**Capsule biosynthesis protein capA (BT_1346), Bacteroides thetaiotaomicron [Q8A828]**

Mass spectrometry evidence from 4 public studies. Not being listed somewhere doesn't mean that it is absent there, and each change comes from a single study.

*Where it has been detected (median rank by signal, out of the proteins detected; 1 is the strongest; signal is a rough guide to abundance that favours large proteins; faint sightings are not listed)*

• cultured cells — rank 990 of 2000 (3 studies, 990 to 1300)
• cultured cells (Bacteroides thetaiotaomicron with Agathobacter rectalis) — rank 1100 of 2000 (1 study)

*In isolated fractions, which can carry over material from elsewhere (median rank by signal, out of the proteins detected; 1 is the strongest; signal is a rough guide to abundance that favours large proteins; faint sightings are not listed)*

• cultured cells, membranes — rank 400 of 3200 (1 study)

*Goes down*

• BT1221 (G6PDH) deletion vs wild type — whole cells of Bacteroides thetaiotaomicron VPI-5482 — 1.5× (n=6)
• rokA deletion in ppGpp0 background vs ppGpp0 alone — whole cells of Bacteroides thetaiotaomicron VPI-5482 — 1.6× (n=6)